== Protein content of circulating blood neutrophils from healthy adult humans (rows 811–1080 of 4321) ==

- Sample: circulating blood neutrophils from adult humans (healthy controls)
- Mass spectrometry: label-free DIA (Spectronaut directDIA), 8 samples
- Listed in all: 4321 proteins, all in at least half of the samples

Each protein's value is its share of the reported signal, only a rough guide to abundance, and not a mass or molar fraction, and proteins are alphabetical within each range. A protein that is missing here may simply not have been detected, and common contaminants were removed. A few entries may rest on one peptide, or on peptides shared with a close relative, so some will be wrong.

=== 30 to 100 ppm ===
- AARS1, Alanine--tRNA ligase, cytoplasmic
- ABRACL, Costars family protein ABRACL
- ACAA2, 3-ketoacyl-CoA thiolase, mitochondrial
- ACADM, Medium-chain specific acyl-CoA dehydrogenase, mitochondrial
- ACO2, Aconitate hydratase, mitochondrial
- ADISSP, Adipose-secreted signaling protein
- ADPGK, ADP-dependent glucokinase
- AGPS, Alkyldihydroxyacetonephosphate synthase, peroxisomal
- AGTRAP, Type-1 angiotensin II receptor-associated protein
- AIF1, Allograft inflammatory factor 1
- AKR7A2, Aflatoxin B1 aldehyde reductase member 2
- ALDH9A1, 4-trimethylaminobutyraldehyde dehydrogenase
- AMPD2, AMP deaminase 2
- ANKRD13A, Ankyrin repeat domain-containing protein 13A
- ANKRD44, Serine/threonine-protein phosphatase 6 regulatory ankyrin repeat subunit B
- AP2A2, AP-2 complex subunit alpha-2
- AP3D1, AP-3 complex subunit delta-1
- ARF4, ADP-ribosylation factor 4
- ARF6, ADP-ribosylation factor 6
- ARHGEF2, Rho guanine nucleotide exchange factor 2
- ARL8A, ADP-ribosylation factor-like protein 8A
- ASAP1, Arf-GAP with SH3 domain, ANK repeat and PH domain-containing protein 1
- ATG3, Ubiquitin-like-conjugating enzyme ATG3
- ATIC, Bifunctional purine biosynthesis protein ATIC
- ATL3, Atlastin-3
- ATP11B, Phospholipid-transporting ATPase IF
- ATP1A1, Sodium/potassium-transporting ATPase subunit alpha-1
- ATP5F1C, ATP synthase F(1) complex subunit gamma, mitochondrial
- ATP5PO, ATP synthase peripheral stalk subunit OSCP, mitochondrial
- ATP6V0D1, V-type proton ATPase subunit d 1
- ATP6V1C1, V-type proton ATPase subunit C 1
- ATP6V1G1, V-type proton ATPase subunit G 1
- ATP6V1H, V-type proton ATPase subunit H
- BID, BH3-interacting domain death agonist
- BLVRB, Flavin reductase (NADPH)
- BSG, Basigin
- CALM1/CALM2/CALM3, Calmodulin-1
- CASP1, Caspase-1
- CC2D2A, Coiled-coil and C2 domain-containing protein 2A
- CD101, Immunoglobulin superfamily member 2
- CD47, Leukocyte surface antigen CD47
- CD59, CD59 glycoprotein
- CDC37, Hsp90 co-chaperone Cdc37
- CDV3, Protein CDV3 homolog
- CHMP4B, Charged multivesicular body protein 4b
- CLEC12A, C-type lectin domain family 12 member A
- CLINT1, Clathrin interactor 1
- CNDP2, Cytosolic non-specific dipeptidase
- COPG1, Coatomer subunit gamma-1
- CRISPLD2, Cysteine-rich secretory protein LCCL domain-containing 2
- CRKL, Crk-like protein
- CRLF3, Cytokine receptor-like factor 3
- CTSB, Cathepsin B
- CXCR2, C-X-C chemokine receptor type 2
- CYBC1, Cytochrome b-245 chaperone 1
- DDB1, DNA damage-binding protein 1
- DEF6, Differentially expressed in FDCP 6 homolog
- DOCK5, Dedicator of cytokinesis protein 5
- DPYSL2, Dihydropyrimidinase-related protein 2
- DYNC1LI1, Cytoplasmic dynein 1 light intermediate chain 1
- EEF1B2, Elongation factor 1-beta
- EIF2AK2, Interferon-induced, double-stranded RNA-activated protein kinase
- EIF2S1, Eukaryotic translation initiation factor 2 subunit 1
- EIF3B, Eukaryotic translation initiation factor 3 subunit B
- EIF4G2, Eukaryotic translation initiation factor 4 gamma 2
- EPHX1, Epoxide hydrolase 1
- ERLIN1, Erlin-1
- ETFA, Electron transfer flavoprotein subunit alpha, mitochondrial
- EWSR1, RNA-binding protein EWS
- F11/KLKB1, Coagulation factor XI
- FAH, Fumarylacetoacetase
- FAM107B, Protein FAM107B
- FCAR, Immunoglobulin alpha Fc receptor
- FCGR2A, Low affinity immunoglobulin gamma Fc region receptor II-a
- FEN1, Flap endonuclease 1
- FH, Fumarate hydratase, mitochondrial
- FKBP15, FK506-binding protein 15
- FNBP1, Formin-binding protein 1
- FPR1, fMet-Leu-Phe receptor
- FYB1, FYN-binding protein 1
- GALNS, N-acetylgalactosamine-6-sulfatase
- GART, Trifunctional purine biosynthetic protein adenosine-3
- GET3, ATPase GET3
- GIT2, ARF GTPase-activating protein GIT2
- GLOD4, Glyoxalase domain-containing protein 4
- GLYR1, Cytokine-like nuclear factor N-PAC
- GMFB, Glia maturation factor beta
- GNA13, Guanine nucleotide-binding protein subunit alpha-13
- GRHPR, Glyoxylate reductase/hydroxypyruvate reductase
- GSTK1, Glutathione S-transferase kappa 1
- HCFC1, Host cell factor 1
- HINT1, Adenosine 5'-monophosphoramidase HINT1
- HLA-A, HLA class I histocompatibility antigen, A alpha chain
- HLA-B, HLA class I histocompatibility antigen, B alpha chain
- HM13, Signal peptide peptidase
- HMGA1, High mobility group protein HMG-I/HMG-Y
- HNRNPF, Heterogeneous nuclear ribonucleoprotein F
- HSDL2, Hydroxysteroid dehydrogenase-like protein 2
- HYOU1, Hypoxia up-regulated protein 1
- IMPA1, Inositol monophosphatase 1
- IST1, IST1 homolog
- ITGAL, Integrin alpha-L
- KCTD12, BTB/POZ domain-containing protein KCTD12
- LAMTOR1, Ragulator complex protein LAMTOR1
- LAMTOR3, Ragulator complex protein LAMTOR3
- LCP2, Lymphocyte cytosolic protein 2
- LONP1, Lon protease homolog, mitochondrial
- LRCH4, Leucine-rich repeat and calponin homology domain-containing protein 4
- LRG1, Leucine-rich alpha-2-glycoprotein
- LRPPRC, Leucine-rich PPR motif-containing protein, mitochondrial
- LTB4R, Leukotriene B4 receptor 1
- MANBA, Beta-mannosidase
- MAP1S, Microtubule-associated protein 1S
- MARCKS, Myristoylated alanine-rich C-kinase substrate
- MGST1, Microsomal glutathione S-transferase 1
- MOGS, Mannosyl-oligosaccharide glucosidase
- MPST, 3-mercaptopyruvate sulfurtransferase
- MSRA, Mitochondrial peptide methionine sulfoxide reductase
- NANS, N-acetylneuraminate-9-phosphate synthase
- NARS1, Asparagine--tRNA ligase, cytoplasmic
- NDUFS2, NADH dehydrogenase [ubiquinone] iron-sulfur protein 2, mitochondrial
- NFKB1, Nuclear factor NF-kappa-B p105 subunit
- NIPBL, Nipped-B-like protein
- NMI, N-myc-interactor
- NRAS, GTPase NRas
- NUP93, Nuclear pore complex protein Nup93
- OLA1, Obg-like ATPase 1
- OSBPL2, Oxysterol-binding protein-related protein 2
- OSBPL8, Oxysterol-binding protein-related protein 8
- OTUB1, Ubiquitin thioesterase OTUB1
- PACSIN2, Protein kinase C and casein kinase substrate in neurons protein 2
- PAICS, Bifunctional phosphoribosylaminoimidazole carboxylase/phosphoribosylaminoimidazole succinocarboxamide synthetase
- PARVG, Gamma-parvin
- PDCD10, Programmed cell death protein 10
- PECAM1, Platelet endothelial cell adhesion molecule
- PFKFB2, 6-phosphofructo-2-kinase/fructose-2,6-bisphosphatase 2
- PHB1, Prohibitin 1
- PICALM, Phosphatidylinositol-binding clathrin assembly protein
- PKN1, Serine/threonine-protein kinase N1
- PLAUR, Urokinase plasminogen activator surface receptor
- PLP2, Proteolipid protein 2
- POTEI, POTE ankyrin domain family member I
- PPM1B, Protein phosphatase 1B
- PPM1F, Protein phosphatase 1F
- PPP1CB, Serine/threonine-protein phosphatase PP1-beta catalytic subunit
- PPP1R7, Protein phosphatase 1 regulatory subunit 7
- PPP2R1B, Serine/threonine-protein phosphatase 2A 65 kDa regulatory subunit A beta isoform
- PPP3CA, Protein phosphatase 3 catalytic subunit alpha
- PREP, Prolyl endopeptidase
- PRKAR2A, cAMP-dependent protein kinase type II-alpha regulatory subunit
- PRPF19, Pre-mRNA-processing factor 19
- PRPS1, Ribose-phosphate pyrophosphokinase 1
- PSMB3, Proteasome subunit beta type-3
- PSMB8, Proteasome subunit beta type-8
- PSMC1, 26S proteasome regulatory subunit 4
- PSMC4, 26S proteasome regulatory subunit 6B
- PSMC5, 26S proteasome regulatory subunit 8
- PSMC6, 26S proteasome regulatory subunit 10B
- PSMD1, 26S proteasome non-ATPase regulatory subunit 1
- PSMD11, 26S proteasome non-ATPase regulatory subunit 11
- PSMD12, 26S proteasome non-ATPase regulatory subunit 12
- PSMD3, 26S proteasome non-ATPase regulatory subunit 3
- PSMD6, 26S proteasome non-ATPase regulatory subunit 6
- PSTPIP1, Proline-serine-threonine phosphatase-interacting protein 1
- PSTPIP2, Proline-serine-threonine phosphatase-interacting protein 2
- PTPA, Serine/threonine-protein phosphatase 2A activator
- RAB22A, Ras-related protein Rab-22A
- RAB5B, Ras-related protein Rab-5B
- RAB8A, Ras-related protein Rab-8A
- RAB8B, Ras-related protein Rab-8B
- RAD21, Double-strand-break repair protein rad21 homolog
- RALY, RNA-binding protein Raly
- RANBP1, Ran-specific GTPase-activating protein
- RAP1A, Ras-related protein Rap-1A
- RAP2C, Ras-related protein Rap-2c
- RARS1, Arginine--tRNA ligase, cytoplasmic
- RASGRP2, RAS guanyl-releasing protein 2
- RBBP4, Histone-binding protein RBBP4
- REEP5, Receptor expression-enhancing protein 5
- RINL, Ras and Rab interactor-like protein
- RIPOR2, Rho family-interacting cell polarization regulator 2
- RNASET2, Ribonuclease T2
- RPA1, Replication protein A 70 kDa DNA-binding subunit
- RPE, Ribulose-phosphate 3-epimerase
- RPIA, Ribose-5-phosphate isomerase
- RPL14, Large ribosomal subunit protein eL14
- RPL27, Large ribosomal subunit protein eL27
- RPL3, Large ribosomal subunit protein uL3
- RPL6, Large ribosomal subunit protein eL6
- RPS16, Small ribosomal subunit protein uS9
- RPS2, Small ribosomal subunit protein uS5
- RPS4X, Small ribosomal subunit protein eS4, X isoform
- RPS6KA3, Ribosomal protein S6 kinase alpha-3
- RPS7, Small ribosomal subunit protein eS7
- RRAGC, Ras-related GTP-binding protein C
- RTCB, RNA-splicing ligase RtcB homolog
- RUVBL1, RuvB-like 1
- S100A6, Protein S100-A6
- S100P, Protein S100-P
- SARS1, Serine--tRNA ligase, cytoplasmic
- SCCPDH, Saccharopine dehydrogenase-like oxidoreductase
- SCPEP1, Retinoid-inducible serine carboxypeptidase
- SDHA, Succinate dehydrogenase [ubiquinone] flavoprotein subunit, mitochondrial
- SEC11A, Signal peptidase complex catalytic subunit SEC11A
- SEC13, Protein SEC13 homolog
- SEC23A, Protein transport protein Sec23A
- SEC31A, Protein transport protein Sec31A
- SET, Protein SET
- SF3B2, Splicing factor 3B subunit 2
- SH3BP1, SH3 domain-binding protein 1
- SLC15A4, Solute carrier family 15 member 4
- SLC16A3, Monocarboxylate transporter 4
- SMAP2, Stromal membrane-associated protein 2
- SNAP23, Synaptosomal-associated protein 23
- SND1, Staphylococcal nuclease domain-containing protein 1
- SNRPD1, Small nuclear ribonucleoprotein Sm D1
- SNX27, Sorting nexin-27
- SNX3, Sorting nexin-3
- SPN, Leukosialin
- SRI, Sorcin
- SRP14, Signal recognition particle 14 kDa protein
- SRRM2, Serine/arginine repetitive matrix protein 2
- SRSF11, Serine/arginine-rich splicing factor 11
- SRSF7, Serine/arginine-rich splicing factor 7
- SSB, Lupus La protein
- ST13, Hsc70-interacting protein
- STAG2, Cohesin subunit SA-2
- STBD1, Starch-binding domain-containing protein 1
- STEAP4, Metalloreductase STEAP4
- STIM1, Stromal interaction molecule 1
- STRN, Striatin
- STT3A, Dolichyl-diphosphooligosaccharide--protein glycosyltransferase subunit STT3A
- STXBP5, Syntaxin-binding protein 5
- SUMO3, Small ubiquitin-related modifier 3
- SVIL, Supervillin
- SYTL1, Synaptotagmin-like protein 1
- TAF15, TATA-binding protein-associated factor 2N
- TAP1, Antigen peptide transporter 1
- TAPBP, Tapasin
- TARS1, Threonine--tRNA ligase 1, cytoplasmic
- TECR, Very-long-chain enoyl-CoA reductase
- THRAP3, Thyroid hormone receptor-associated protein 3
- TLN2, Talin-2
- TLR2, Toll-like receptor 2
- TMED9, Transmembrane emp24 domain-containing protein 9
- TMEM43, Transmembrane protein 43
- TMSB4X, Thymosin beta-4
- TMX4, Thioredoxin-related transmembrane protein 4
- TNFAIP8, Tumor necrosis factor alpha-induced protein 8
- TNPO3, Transportin-3
- TOLLIP, Toll-interacting protein
- TPP2, Tripeptidyl-peptidase 2
- TRAF3IP3, TRAF3-interacting JNK-activating modulator
- TRIM25, E3 ubiquitin/ISG15 ligase TRIM25
- TTLL12, Tubulin--tyrosine ligase-like protein 12
- TXNDC17, Thioredoxin domain-containing protein 17
- TXNRD1, Thioredoxin reductase 1, cytoplasmic
- UBA6, Ubiquitin-like modifier-activating enzyme 6
- UBE2I, SUMO-conjugating enzyme UBC9
- UBE2V2, Ubiquitin-conjugating enzyme E2 variant 2
- UBR4, E3 ubiquitin-protein ligase UBR4
- UQCRC2, Cytochrome b-c1 complex subunit 2, mitochondrial
- USO1, General vesicular transport factor p115
- USP14, Ubiquitin carboxyl-terminal hydrolase 14
- USP15, Ubiquitin carboxyl-terminal hydrolase 15
- USP5, Ubiquitin carboxyl-terminal hydrolase 5
- VARS1, Valine--tRNA ligase
- WASHC5, WASH complex subunit 5
- WDFY1, WD repeat and FYVE domain-containing protein 1
- YARS1, Tyrosine--tRNA ligase, cytoplasmic